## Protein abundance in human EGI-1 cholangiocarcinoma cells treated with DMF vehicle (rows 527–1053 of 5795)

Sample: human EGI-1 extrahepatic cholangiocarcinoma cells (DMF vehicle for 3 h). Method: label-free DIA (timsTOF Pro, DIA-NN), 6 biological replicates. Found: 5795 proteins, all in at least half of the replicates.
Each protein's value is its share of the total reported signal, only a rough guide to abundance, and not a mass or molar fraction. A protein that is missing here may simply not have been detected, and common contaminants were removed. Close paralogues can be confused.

IQGAP1: 0.037%; NCEH1: 0.036%; MCM3: 0.036%; CAST: 0.036%; CAPN1: 0.036%; ITGA6: 0.036%; ETFA: 0.036%; GNAI3: 0.036%; ZYX: 0.036%; RPN2: 0.036%; SLC1A5: 0.036%; ETFB: 0.036%; JUP: 0.036%; CAVIN1: 0.036%; ITGA3: 0.036%; TXNRD1: 0.036%; UBE2N: 0.036%; MCM5: 0.036%; PNN: 0.036%; HYOU1: 0.036%; FH: 0.036%; SRM: 0.036%; EWSR1: 0.036%; SF3B3: 0.036%; RUVBL2: 0.035%; UFD1: 0.035%.
RCN1: 0.035%; VAV2: 0.035%; PSMC5: 0.035%; MTDH: 0.035%; PDXK: 0.035%; PSMC2: 0.035%; G6PD: 0.035%; NIBAN2: 0.035%; VPS26A: 0.035%; EIF1AX: 0.035%; EFTUD2: 0.035%; HMOX2: 0.035%; GDA: 0.035%; HMGCS1: 0.034%; S100P: 0.034%; KHDRBS1: 0.034%; JPT1: 0.034%; API5: 0.034%; SRRM2: 0.034%; EIF3H: 0.034%; MVP: 0.034%; ACTR1A: 0.034%; RANGAP1: 0.034%; GRPEL1: 0.034%; PPP2CA: 0.034%; NNMT: 0.034%.
VPS35: 0.034%; ERO1A: 0.034%; ACSL3: 0.034%; TMOD3: 0.034%; PODXL: 0.034%; NOB1: 0.034%; EHD1: 0.033%; UBE2V2: 0.033%; PAFAH1B3: 0.033%; MAP2K1: 0.033%; HSD17B4: 0.033%; HM13: 0.033%; APEH: 0.033%; EIF4B: 0.033%; PSMD4: 0.033%; VDAC3: 0.033%; DUT: 0.033%; NIF3L1: 0.033%; GNB1: 0.033%; EBNA1BP2: 0.033%; AP2B1: 0.033%; PSMD14: 0.033%; FTSJ3: 0.033%; FARSA: 0.032%; DERA: 0.032%; PRKDC: 0.032%.
NUDT5: 0.032%; SRSF2: 0.032%; SDHB: 0.032%; PABPN1: 0.032%; BLMH: 0.032%; ATP5MG: 0.032%; CTBP1: 0.032%; RAB7A: 0.032%; SSB: 0.032%; PSMA2: 0.032%; FKBP5: 0.032%; DEK: 0.032%; PSMB4: 0.032%; DHFR: 0.032%; THBS1: 0.032%; UBQLN1: 0.032%; RPS27: 0.032%; YWHAH: 0.032%; TAF15: 0.032%; TBCA: 0.032%; UCHL3: 0.031%; PSMA4: 0.031%; GART: 0.031%; ARF4: 0.031%; HNRNPH3: 0.031%; DDX6: 0.031%.
FARSB: 0.031%; ANXA6: 0.031%; EIF2S2: 0.031%; SNRPD2: 0.031%; HNRNPA0: 0.031%; PLS3: 0.031%; NOP58: 0.031%; ACADM: 0.031%; FEN1: 0.031%; TUBB3: 0.031%; DLD: 0.031%; VPS29: 0.031%; SDHA: 0.031%; FAH: 0.031%; HPCAL1: 0.03%; TRIP13: 0.03%; SEC23A: 0.03%; PARK7: 0.03%; LUC7L2: 0.03%; BAG6: 0.03%; LGALS3: 0.03%; TXNL1: 0.03%; RAC2: 0.03%; MCM2: 0.03%; NUDT21: 0.03%; OAT: 0.03%.
COPA: 0.03%; IPO7: 0.03%; GRHPR: 0.03%; AP1B1: 0.03%; ARPC5: 0.03%; TXN: 0.03%; AARS1: 0.03%; TMX1: 0.03%; MAP4: 0.03%; MAPK1: 0.03%; PARP4: 0.03%; ZNF462: 0.03%, detected in 4 of 6; NANS: 0.03%; HMGA1: 0.03%; PSMD1: 0.03%; AK2: 0.03%; COMT: 0.03%; PGLS: 0.03%; YBX1: 0.029%; RDX: 0.029%; EPRS1: 0.029%; EFHD2: 0.029%; SSR1: 0.029%; USP5: 0.029%; RPS26: 0.029%; UBE2D3: 0.029%.
CSNK2A1: 0.029%; CTNNB1: 0.029%; UGDH: 0.029%; C1QBP: 0.029%; AKAP1: 0.029%; MRPL12: 0.029%; SQSTM1: 0.029%; CDH1: 0.029%; CAPG: 0.029%; BLVRB: 0.029%; HDLBP: 0.029%; MCM4: 0.029%; RBM14: 0.029%; PPP1CB: 0.029%; ADRM1: 0.029%; GNA13: 0.029%; SARS1: 0.029%; CYB5R3: 0.028%; SAFB2: 0.028%; XPO1: 0.028%; KPNA4: 0.028%; BRD4: 0.028%; CAB39L: 0.028%; RBM8A: 0.028%; GSR: 0.028%; MAT2B: 0.028%.
AHSA1: 0.028%; CAPNS1: 0.028%; DNAJA1: 0.028%; GLUD1: 0.028%; MT-CO2: 0.028%; NTMT1: 0.028%; ANP32A: 0.028%; CCDC47: 0.028%; BCLAF1: 0.028%; TRIM25: 0.028%; PDCD6IP: 0.028%; PLAA: 0.028%; ATP5F1D: 0.028%; HPRT1: 0.028%; SUPT16H: 0.028%; HADHB: 0.028%; EEA1: 0.028%; CORO1C: 0.028%; DSG2: 0.028%; RNPEP: 0.028%; CYRIB: 0.028%; MYG1: 0.027%; SEPTIN2: 0.027%; ARPC1B: 0.027%; GOT1: 0.027%; NUP93: 0.027%.
HMGB3: 0.027%; TNS4: 0.027%; EIF3K: 0.027%; BAX: 0.027%; ARHGDIB: 0.027%; ARPC5L: 0.027%; TRA2A: 0.027%; MYDGF: 0.027%; TOMM40: 0.027%; DHCR7: 0.027%; RAB2A: 0.027%; RSL1D1: 0.027%; TPD52: 0.027%; BTF3: 0.027%; BAIAP2: 0.027%; PTGES3: 0.027%; SSR4: 0.026%; SGTA: 0.026%; FUBP3: 0.026%; CD9: 0.026%; TPR: 0.026%; KIF5B: 0.026%; RAB6A: 0.026%; SH3BGRL3: 0.026%; CAB39: 0.026%; PRDX5: 0.026%.
PDCD6: 0.026%; RRBP1: 0.026%; EIF5B: 0.026%; YBX3: 0.026%; DCTN2: 0.026%; GET3: 0.026%; RBM12B: 0.026%; ACP1: 0.026%; PPM1G: 0.026%; SCEL: 0.026%; RBM3: 0.026%; EIF3G: 0.026%; SH3GL1: 0.025%; DDX18: 0.025%; LMAN1: 0.025%; MOGS: 0.025%; PSMA3: 0.025%; RAP1A: 0.025%; LAMP1: 0.025%; COX4I1: 0.025%; PRPS2: 0.025%; SLC7A5: 0.025%; ATP5PB: 0.025%; STOML2: 0.025%; NHLRC2: 0.025%; ANXA4: 0.025%.
TTC1: 0.025%; FAF1: 0.025%; IDI1: 0.025%; VPS4B: 0.025%; FXR1: 0.025%; MCM6: 0.025%; EIF3M: 0.025%; CTNNBL1: 0.025%; KRAS: 0.025%; SMARCC1: 0.025%; ADSS2: 0.025%; SF3A3: 0.025%; PRPF40A: 0.025%; WDR43: 0.025%; G3BP2: 0.024%; TMPO: 0.024%; POLR1C: 0.024%; DDX17: 0.024%; CIRBP: 0.024%; COPB2: 0.024%; PSMC4: 0.024%; EPHA2: 0.024%; RTCB: 0.024%; RBM41: 0.024%; MYO1C: 0.024%; THOP1: 0.024%.
U2AF1: 0.024%; BCCIP: 0.024%; NHERF1: 0.024%; CCAR2: 0.024%; NAMPT: 0.024%; HNRNPDL: 0.024%; RBM12: 0.024%; FKBP3: 0.024%; EMG1: 0.024%; PGM1: 0.024%; COPS2: 0.024%; TACSTD2: 0.024%; EIF2A: 0.024%; LETM1: 0.024%; HARS1: 0.024%; COPE: 0.024%; TPM2: 0.024%; DNAJB1: 0.024%; SRSF11: 0.024%; PSCA: 0.024%; FABP5: 0.024%; KPNA6: 0.024%; DIAPH1: 0.023%; BID: 0.023%; TOP1: 0.023%; NT5E: 0.023%.
ERLIN2: 0.023%; PABPC4: 0.023%; SPCS2: 0.023%; MRTO4: 0.023%; UGP2: 0.023%; PRMT5: 0.023%; UQCRC1: 0.023%; RRM1: 0.023%; ANXA8: 0.023%; PKP3: 0.023%; MTCH2: 0.023%; SLC16A3: 0.023%; DDX19A: 0.023%; PSAT1: 0.023%; HMGB2: 0.023%; EHD4: 0.023%; CD59: 0.023%; RSU1: 0.023%; ERAP2: 0.023%; DSP: 0.023%; UBAP2L: 0.023%; HMGA2: 0.023%; STAT1: 0.023%; GPX1: 0.023%; SFXN1: 0.023%; MARS1: 0.023%.
GFUS: 0.023%; GSPT1: 0.023%; GSN: 0.023%; CBR1: 0.023%; SMC1A: 0.023%; TGFBR2: 0.023%; MISP: 0.023%; SNU13: 0.023%; SAMM50: 0.022%; SNRPD1: 0.022%; PSME2: 0.022%; NPM3: 0.022%; CHMP4B: 0.022%; SF3A1: 0.022%; PSPC1: 0.022%; THOC3: 0.022%; EIF3D: 0.022%; RTN3: 0.022%; PPIL1: 0.022%; AKR1B1: 0.022%; SORD: 0.022%; ATP2A2: 0.022%; SNRPA1: 0.022%; ABCF1: 0.022%; SRSF9: 0.022%; GSS: 0.022%.
MAK16: 0.022%; NAPA: 0.022%; XPNPEP1: 0.022%; UBE2I: 0.022%; BZW1: 0.022%; CAT: 0.022%; DNM1L: 0.022%; PCNT: 0.022%; BLVRA: 0.022%; PTPA: 0.022%; CACYBP: 0.022%; DLST: 0.022%; EIF3L: 0.022%; UPF1: 0.022%; EEF1E1: 0.022%; INF2: 0.022%; GCN1: 0.022%; PIGS: 0.022%; SLC25A1: 0.022%; TRIM29: 0.022%; THOC5: 0.022%; OGDH: 0.021%; FAR1: 0.021%; SMU1: 0.021%; PRPF8: 0.021%; ALDOC: 0.021%.
TXNDC17: 0.021%; UBXN1: 0.021%; RTRAF: 0.021%; UBE2M: 0.021%; DDAH1: 0.021%; SMN1: 0.021%; RAB1A: 0.021%; DAD1: 0.021%; RPA3: 0.021%; ACSL5: 0.021%; DCTPP1: 0.021%; SF3B1: 0.021%; COPG1: 0.021%; DDB1: 0.021%; CEP250: 0.021%; YES1: 0.021%; RPL7L1: 0.021%; TJP2: 0.021%; SEPHS1: 0.021%; PSMD12: 0.021%; BRIX1: 0.021%; AIP: 0.021%; PSMD5: 0.021%; ATL3: 0.021%; TECR: 0.021%; VASP: 0.021%.
NDUFA13: 0.021%; TTLL12: 0.021%; ZNRD2: 0.021%, detected in 5 of 6; DDT: 0.021%; QARS1: 0.021%; ACO2: 0.021%; ESYT1: 0.02%; CSDE1: 0.02%; LARS1: 0.02%; TJP1: 0.02%; MYO1B: 0.02%; PACSIN2: 0.02%; SUB1: 0.02%; UCHL5: 0.02%; CKAP4: 0.02%; CDC42BPA: 0.02%; CSNK1A1: 0.02%; ESRP1: 0.02%; SPAG9: 0.02%; EXOSC6: 0.02%; AP2M1: 0.02%; MYADM: 0.02%; SCRIB: 0.02%; TES: 0.02%; PDXDC1: 0.02%; HNRNPUL1: 0.02%.
GSTK1: 0.02%; RPS28: 0.02%; PPAT: 0.02%; PPP6C: 0.02%; PSMB5: 0.02%; PITPNB: 0.02%; PSMB6: 0.02%; ABCE1: 0.02%; ZPR1: 0.02%; LYPLA1: 0.02%; AP2A1: 0.02%; TK1: 0.02%; NPC1: 0.02%; MRPL15: 0.02%; PTMS: 0.02%; CLUH: 0.02%; OSBPL9: 0.02%; SLC7A1: 0.02%; RNPS1: 0.02%; EIF4E: 0.02%; AHNAK2: 0.02%; CPD: 0.019%; RPRD1B: 0.019%; TMEM167A: 0.019%; LSM3: 0.019%; RAB14: 0.019%.
POLD1: 0.019%; SEPTIN7: 0.019%; MGST2: 0.019%; STAU1: 0.019%; WDR77: 0.019%; LAD1: 0.019%; ERP44: 0.019%; YARS1: 0.019%; ZNF207: 0.019%; CARS1: 0.019%; SEPTIN11: 0.019%; ATP1B3: 0.019%; DR1: 0.019%; IDH2: 0.019%; SNRNP200: 0.019%; NUDCD1: 0.019%; MTA2: 0.019%; BCAP31: 0.019%; NUTF2: 0.019%; STX7: 0.019%; DNM2: 0.019%; PON2: 0.019%; SEC24C: 0.019%; ECI1: 0.019%; GPD2: 0.019%; GNPNAT1: 0.019%.
MARCKS: 0.019%; WARS1: 0.019%; ARHGEF1: 0.019%; TYMS: 0.019%; PSAP: 0.019%; TNKS1BP1: 0.019%; PSMD3: 0.019%; IDH3A: 0.019%; LMAN2: 0.019%; RPF2: 0.019%; SDE2: 0.019%; ATXN2L: 0.019%; ALDH18A1: 0.019%; ABI1: 0.019%; ATXN10: 0.019%; RALB: 0.019%; STK24: 0.019%; SAFB: 0.019%; OXCT1: 0.019%; PBDC1: 0.019%; COLGALT1: 0.019%; SCAF8: 0.019%; TCOF1: 0.019%; RHOC: 0.019%; MTREX: 0.019%; VAMP8: 0.019%.
ECPAS: 0.019%; NOL11: 0.019%; NMI: 0.018%; ATP6V1G1: 0.018%; ELOC: 0.018%; IPO4: 0.018%; MCCC2: 0.018%.